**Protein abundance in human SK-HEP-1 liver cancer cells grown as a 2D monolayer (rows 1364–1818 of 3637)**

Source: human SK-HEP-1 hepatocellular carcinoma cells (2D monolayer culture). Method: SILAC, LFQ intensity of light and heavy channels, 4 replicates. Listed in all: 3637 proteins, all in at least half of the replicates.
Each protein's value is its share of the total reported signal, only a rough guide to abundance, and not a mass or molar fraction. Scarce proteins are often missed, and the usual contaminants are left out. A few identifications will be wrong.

EIF2A: 140 ppm; HIBADH: 140 ppm; SPATS2L: 140 ppm; SLC25A13: 140 ppm; HEBP1: 140 ppm; MTREX: 140 ppm; NDUFB10: 140 ppm; MESD: 140 ppm; TFG: 140 ppm; TIPRL: 140 ppm; HRAS: 140 ppm; ACOT2: 140 ppm; TRIP6: 140 ppm; MPHOSPH10: 140 ppm; GSTM2: 130 ppm; PGAM5: 130 ppm; CERS2: 130 ppm; RAB21: 130 ppm; GDI1: 130 ppm; IDH3B: 130 ppm; DDX24: 130 ppm.
NOLC1: 130 ppm; PPT1: 130 ppm; CNOT1: 130 ppm; LEMD2: 130 ppm; TMEM41B: 130 ppm; TSFM: 130 ppm; CHMP2A: 130 ppm; XRN2: 130 ppm; SNX5: 130 ppm; NDUFAB1: 130 ppm; ABCD3: 130 ppm; NDUFAF2: 130 ppm; LLPH: 130 ppm; DRG1: 130 ppm; MRPS17: 130 ppm; WDR36: 130 ppm; SNRPE: 130 ppm; DDAH1: 130 ppm; GPRC5A: 130 ppm; ATL3: 130 ppm; BOLA2: 130 ppm.
NIT2: 130 ppm; LSM8: 130 ppm; NAA50: 130 ppm; DNPEP: 130 ppm; ERAP2: 130 ppm; MRPS22: 130 ppm; DECR1: 130 ppm; VTA1: 130 ppm; NDUFB9: 130 ppm; BTF3L4: 130 ppm; ERGIC1: 130 ppm; DHRS7: 130 ppm; UROD: 130 ppm; HMGN1: 130 ppm; PRKRA: 130 ppm; RRAS2: 130 ppm; RPL22L1: 130 ppm; PTGR1: 130 ppm; KPNA3: 130 ppm; PPP1R12A: 130 ppm; OPA1: 130 ppm.
ARF5: 130 ppm; CHTOP: 130 ppm; LSM2: 130 ppm; HS1BP3: 130 ppm; UBE2K: 130 ppm; IDH3G: 130 ppm; NAE1: 130 ppm; TXNDC12: 130 ppm; IGF2R: 130 ppm; GTF2I: 130 ppm; SERPINB1: 130 ppm; LSS: 130 ppm; TXNL1: 130 ppm; POFUT1: 130 ppm; NIPSNAP2: 130 ppm; GOLGA2: 130 ppm; CELF1: 130 ppm; PELP1: 130 ppm; NDUFS5: 130 ppm; GNG5: 130 ppm; MT-CO1: 130 ppm.
STX12: 130 ppm; TYMS: 130 ppm; ZNF326: 130 ppm; TSR1: 130 ppm; HGS: 130 ppm; STX7: 130 ppm; UBE2D3: 130 ppm; S100A16: 130 ppm; ATP5MJ: 130 ppm; NDUFC2/NDUFC2-KCTD14: 130 ppm; SPCS3: 120 ppm; MRPL49: 120 ppm; SLFN5: 120 ppm; AGK: 120 ppm; ECI1: 120 ppm; GPD2: 120 ppm; DBNL: 120 ppm; CUL2: 120 ppm; FMNL2: 120 ppm; PCMT1: 120 ppm; MRPS35: 120 ppm.
CSNK2A2: 120 ppm; NAGK: 120 ppm; SORD: 120 ppm; RCC2: 120 ppm; TTLL12: 120 ppm; CBS: 120 ppm; PSMB9: 120 ppm; TACO1: 120 ppm; PFDN5: 120 ppm; LAMTOR1: 120 ppm; SDF4: 120 ppm; AP2S1: 120 ppm; MRE11: 120 ppm; GLB1: 120 ppm; ELOB: 120 ppm; MRPS5: 120 ppm; PARVA: 120 ppm; CYP51A1: 120 ppm; AP3D1: 120 ppm; RPA2: 120 ppm; PUM3: 120 ppm.
UBQLN1: 120 ppm; TOMM34: 120 ppm; YKT6: 120 ppm; ARHGAP4: 120 ppm; UMPS: 120 ppm; PNPT1: 120 ppm; MRPL4: 120 ppm; ARL3: 120 ppm; PITPNA: 120 ppm; PPP1R14B: 120 ppm; CPSF7: 120 ppm; CYB5R2: 120 ppm; ALDH3A2: 120 ppm; POLR2B: 120 ppm; AP1B1: 120 ppm; BOP1: 120 ppm; TAX1BP3: 120 ppm; WDR75: 120 ppm; FASTKD2: 120 ppm; GCLM: 120 ppm; SNAP29: 120 ppm.
GALK1: 120 ppm; NIFK: 120 ppm; CRK: 120 ppm; ANKFY1: 120 ppm; GSDME: 120 ppm; CD82: 120 ppm; CLINT1: 120 ppm; ITGAV: 120 ppm; DST: 120 ppm; CUL4A: 120 ppm; LMO7: 120 ppm; HDHD5: 120 ppm; PDLIM5: 120 ppm; SLC16A1: 120 ppm; CD109: 120 ppm; NLN: 120 ppm; SRRM2: 120 ppm; YTHDF3: 120 ppm; NUP54: 120 ppm; RTN3: 120 ppm; CIAO1: 120 ppm.
EPB41L2: 120 ppm; IFIT5: 120 ppm; NMD3: 120 ppm; CSNK2B: 120 ppm; SGTA: 120 ppm; CAT: 120 ppm; CTBP2: 120 ppm; POLDIP2: 120 ppm; SLC38A2: 120 ppm; SAMM50: 120 ppm; DFFA: 120 ppm; IDE: 120 ppm; VAC14: 120 ppm; MFF: 120 ppm; NUP205: 120 ppm; PWP1: 120 ppm; CKAP5: 120 ppm; CNTNAP1: 120 ppm; MAP4K4: 120 ppm; S100A13: 110 ppm; ILKAP: 110 ppm.
USP7: 110 ppm; SMC3: 110 ppm; EPS8L2: 110 ppm; DUSP3: 110 ppm; LRRC47: 110 ppm; USO1: 110 ppm; WDR77: 110 ppm; GAR1: 110 ppm; ECH1: 110 ppm; DPM1: 110 ppm; MRPS27: 110 ppm; SCAMP3: 110 ppm; PPIF: 110 ppm; DNAJB11: 110 ppm; TRIO: 110 ppm; CNN2: 110 ppm; DIAPH1: 110 ppm; FUBP3: 110 ppm; PTPN12: 110 ppm; CCDC124: 110 ppm; PTCD3: 110 ppm.
DRG2: 110 ppm; CYB5A: 110 ppm; PELO: 110 ppm; HDAC7: 110 ppm; RPA1: 110 ppm; TIGAR: 110 ppm; IFIT3: 110 ppm; COX20: 110 ppm; TOR1AIP1: 110 ppm; LANCL1: 110 ppm; FLOT1: 110 ppm; MRPS7: 110 ppm; COX5B: 110 ppm; EIF1: 110 ppm; DPP3: 110 ppm; LYPLA2: 110 ppm; TRMT112: 110 ppm; SUCLA2: 110 ppm; RAE1: 110 ppm; PSMG1: 110 ppm; UBTF: 110 ppm.
SUGT1: 110 ppm; PRP4K: 110 ppm; DLG1: 110 ppm; PRPF6: 110 ppm; GMFB: 110 ppm; RBM25: 110 ppm; COPG2: 110 ppm; PPP1R18: 110 ppm; MOGS: 110 ppm; FAM98B: 110 ppm; LYPLA1: 110 ppm; PNN: 110 ppm; PSMD9: 110 ppm; AMPD2: 110 ppm; LPCAT1: 110 ppm; WDR74: 110 ppm; PCBD1: 110 ppm; RAB13: 110 ppm; IK: 110 ppm; ACP1: 110 ppm; SCCPDH: 110 ppm.
UTP15: 110 ppm; RAB8A: 110 ppm; PGM3: 110 ppm; ADSS2: 110 ppm; COPS4: 110 ppm; ATP2B1: 110 ppm; SMC1A: 110 ppm; MEMO1: 110 ppm; MRPS23: 110 ppm; MVK: 110 ppm; MTX1: 110 ppm; ERLIN1: 110 ppm; DYNC1LI2: 110 ppm; CUL1: 110 ppm; MYH14: 110 ppm; SRP54: 110 ppm; CPOX: 110 ppm; THOC2: 110 ppm; BAG2: 110 ppm; PML: 110 ppm; RMDN3: 110 ppm.
PDIA5: 110 ppm; PMPCA: 110 ppm; POLR1C: 110 ppm; ERG28: 110 ppm; SEC23IP: 110 ppm; VPS52: 110 ppm; PPCS: 110 ppm; STK24: 110 ppm; NPTN: 110 ppm; CTBP1: 110 ppm; TMEM70: 110 ppm; RELA: 110 ppm; UTP14A: 110 ppm; BCAS2: 100 ppm; PRPS2: 100 ppm; MAIP1: 100 ppm; OSBP: 100 ppm; MRPL37: 100 ppm; NDUFB4: 100 ppm; GPX8: 100 ppm; TSG101: 100 ppm.
NIF3L1: 100 ppm; CNP: 100 ppm; ITGA5: 100 ppm; MLEC: 100 ppm; RBM28: 100 ppm; RPL36A: 100 ppm; P4HA1: 100 ppm; SHMT1: 100 ppm; KPNA4: 100 ppm; DERL1: 100 ppm; EML4: 100 ppm; PYCARD: 100 ppm; MAN2B2: 100 ppm; MAP1LC3B/MAP1LC3B2: 100 ppm; TRIP11: 100 ppm; LETM1: 100 ppm; USP10: 100 ppm; CDC5L: 100 ppm; AK1: 100 ppm; DEGS1: 100 ppm; UBE3C: 100 ppm.
TMEM205: 100 ppm; RIPK1: 100 ppm; CSTF1: 100 ppm; DDRGK1: 100 ppm; ECPAS: 100 ppm; ACIN1: 100 ppm; PIP4K2A: 100 ppm; GALE: 100 ppm; TBL3: 100 ppm; STAT3: 100 ppm; CAVIN3: 100 ppm; UCHL5: 100 ppm; RBM4: 100 ppm; LMAN2L: 100 ppm; SRPK1: 100 ppm; YARS2: 100 ppm; GRSF1: 100 ppm; DPP9: 100 ppm; MRPL13: 100 ppm; ATP6V0D1: 99 ppm; IMPA1: 99 ppm.
TNKS1BP1: 99 ppm; SMC4: 99 ppm; APOL2: 99 ppm; DPYSL3: 99 ppm; TRIP10: 99 ppm; DDX56: 98 ppm; UBE2V2: 98 ppm; EIF2B1: 98 ppm; ERAP1: 98 ppm; MCFD2: 98 ppm; UBE2H: 98 ppm; SAP18: 98 ppm; CARM1: 98 ppm; SDCBP: 98 ppm; SNX1: 98 ppm; NOMO1: 98 ppm; ARHGAP18: 98 ppm; MAP2K3: 98 ppm; SAMHD1: 98 ppm; HDGFL2: 97 ppm; NUP160: 97 ppm.
RBP7: 97 ppm; SDHB: 97 ppm; DAP3: 97 ppm; COASY: 97 ppm; ME1: 97 ppm; NXN: 97 ppm; PSMB10: 97 ppm; PUS1: 97 ppm; TBC1D15: 97 ppm; ZC3H14: 97 ppm; TRMT10C: 96 ppm; MRPL11: 96 ppm; CLPTM1L: 96 ppm; MT-ATP6: 96 ppm; FAHD2A/FAHD2B: 96 ppm; MMS19: 96 ppm; PLRG1: 96 ppm; ABI1: 96 ppm; PPAN: 96 ppm; RDH11: 96 ppm; LIN7C: 96 ppm.
FLOT2: 96 ppm; RIC8A: 96 ppm; ACSS2: 96 ppm; VPS33B: 96 ppm; RANBP2: 95 ppm; THY1: 95 ppm; CBR3: 95 ppm; GM2A: 95 ppm; RPIA: 95 ppm; AK3: 95 ppm; NAGLU: 95 ppm; PPA2: 95 ppm; TYMP: 95 ppm; MPDU1: 95 ppm; TTC9C: 95 ppm; BIN1: 95 ppm; ENSA: 95 ppm; MRPS18A: 94 ppm; MYO5A: 94 ppm; SPTLC1: 94 ppm; NDUFA5: 94 ppm.
SNW1: 94 ppm; BID: 94 ppm; MSMO1: 94 ppm; CMBL: 94 ppm; HINT2: 94 ppm; ISG15: 94 ppm; SCAMP1: 94 ppm; SLC25A22: 94 ppm; FAM98A: 94 ppm; SLC7A1: 93 ppm; STAM: 93 ppm; IFIT1: 93 ppm; ADISSP: 93 ppm; UTP18: 93 ppm; RRS1: 93 ppm; MACROH2A2: 93 ppm; CISD1: 93 ppm; CTSZ: 93 ppm; ESYT2: 93 ppm; NEDD4: 93 ppm; F11R: 93 ppm.
HDAC1: 93 ppm; CTNNBL1: 93 ppm; DTD1: 93 ppm; CCN1: 93 ppm; RPF1: 93 ppm; INF2: 93 ppm; VAMP8: 93 ppm; HERC4: 92 ppm; TBCD: 92 ppm; DCTN3: 92 ppm; LYAR: 92 ppm; PLCB2: 92 ppm; PIN4: 92 ppm; NDUFAF4: 92 ppm; OCC1: 92 ppm; VAMP7: 92 ppm; MRPL38: 92 ppm; ROCK2: 91 ppm; NTPCR: 91 ppm; RAB34: 91 ppm; NCBP1: 91 ppm.
OXCT1: 91 ppm; RRP1: 91 ppm; ABHD10: 91 ppm; PRMT3: 91 ppm; GIPC1: 91 ppm; MPST: 90 ppm; PRPF4: 90 ppm; MRPS31: 90 ppm; PNPO: 90 ppm; PFDN1: 90 ppm; TMEM256: 90 ppm; CYB5R1: 90 ppm; ARPC1A: 90 ppm; TMED4: 90 ppm.